Eukaryotic translation initiation factor 3 subunit I (LOC100781100), Glycine max [I1L5T1]

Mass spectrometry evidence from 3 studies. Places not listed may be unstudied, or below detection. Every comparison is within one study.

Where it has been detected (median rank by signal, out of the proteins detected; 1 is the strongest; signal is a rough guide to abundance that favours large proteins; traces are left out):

radicle [no. 1300 of 3100 (1 study)]
root [no. 2000 of 5500 (1 study)]
leaf [no. 3300 of 7200 (1 study)]